# Proteins captured by a sorafenib-derived photoaffinity probe in Staphylococcus aureus NCTC 8325

Sorafenib kills Staphylococcus aureus, and the study used chemical proteomics to find its bacterial binding partners. Live S. aureus NCTC 8325 cells were incubated with 3-005-P, a sorafenib-like probe carrying a photo-crosslinker and an alkyne handle, or with DMSO. After UV crosslinking and lysis, probe-bound proteins were tagged with biotin by click chemistry and enriched on avidin beads. Proteins enriched over the DMSO background are candidate binding targets, not changes in abundance.

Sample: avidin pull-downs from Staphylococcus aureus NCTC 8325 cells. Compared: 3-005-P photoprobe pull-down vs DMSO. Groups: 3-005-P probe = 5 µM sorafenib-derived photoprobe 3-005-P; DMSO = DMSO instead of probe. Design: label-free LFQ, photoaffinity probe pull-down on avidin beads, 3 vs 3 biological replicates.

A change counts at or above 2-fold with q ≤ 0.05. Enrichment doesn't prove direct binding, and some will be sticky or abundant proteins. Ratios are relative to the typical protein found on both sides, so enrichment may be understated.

Of 654 proteins tested, 4 were enriched.

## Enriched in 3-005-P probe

| Gene name | Description | Fold | q |
| --- | --- | --- | --- |
| SAOUHSC_00253 | Uncharacterized protein | 15-fold | 0.01 |
| SAOUHSC_02525 | Efflux RND transporter permease subunit | 15-fold | 0.01 |
| SAOUHSC_01487 | Menaquinone biosynthesis methyltransferase, putative | 12-fold | 0.03 |
| SAOUHSC_00903 | Signal peptidase I | 7.6-fold | 0.05 |

The enriched proteins include a menaquinone biosynthesis methyltransferase (demethylmenaquinone methyltransferase) and signal peptidase I, which the study proposes as targets behind the antibacterial effect. An RND-family efflux transporter permease and an uncharacterized protein were also captured; these may be direct binders or may be caught nonspecifically by a hydrophobic probe.